conserved hypothetical protein (C4B63_72g97) in Trypanosoma cruzi

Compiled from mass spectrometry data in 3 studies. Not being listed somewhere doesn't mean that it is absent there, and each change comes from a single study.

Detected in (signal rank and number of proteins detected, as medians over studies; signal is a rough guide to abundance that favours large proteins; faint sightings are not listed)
trypomastigotes: no. 500 of 2300 (1 study)

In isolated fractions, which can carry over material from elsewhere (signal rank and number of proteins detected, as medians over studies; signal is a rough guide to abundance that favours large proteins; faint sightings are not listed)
cultured cells, soluble fraction: no. 360 of 2000 (1 study)

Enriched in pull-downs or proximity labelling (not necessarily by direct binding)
immunoprecipitates from Trypanosoma cruzi Dm28c epimastigote lysates | anti-eIF4E4 IP vs control IgG IP, nutritional stress | 2.1-fold (n=2)